Gallus gallus XPO4 – Exportin-4 [Q5ZMR9]

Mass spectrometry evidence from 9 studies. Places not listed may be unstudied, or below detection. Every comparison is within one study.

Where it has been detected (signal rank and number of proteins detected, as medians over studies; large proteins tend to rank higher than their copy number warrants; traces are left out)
DT40 cells [rank 1100 of 5100 (2 studies, 730 to 1400)]
midbrain [rank 2200 of 5800 (1 study)]
bursa of Fabricius (Gallus gallus with Reticuloendotheliosis virus) [rank 2600 of 5600 (1 study)]
DF-1 cells [rank 1800 of 2800 (1 study)]
chondrogenic micromass culture [rank 2900 of 5900 (1 study)]
liver [rank 3700 of 5300 (1 study)]
brain [rank 4200 of 6300 (1 study)]

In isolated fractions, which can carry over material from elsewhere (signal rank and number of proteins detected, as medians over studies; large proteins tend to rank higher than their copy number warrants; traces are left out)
DT40 cells, chromatin [rank 950 of 4200 (1 study)]

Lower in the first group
chondrogenic micromass cultures from chicken embryonic limb bud chondroprogenitor cells | day 15 vs day 1 of chondrogenic culture | 4.4x (n=3)
chondrogenic micromass cultures from chicken embryonic limb bud chondroprogenitor cells | day 6 vs day 1 of chondrogenic culture | 2.5x (n=3)

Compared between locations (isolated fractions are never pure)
Gallus gallus embryo cells | migrasomes (collagen) vs cell body | 1.8x lower (n=3)
Gallus gallus embryo cells | migrasomes (trypsin) vs cell body | 1.8x lower (n=2)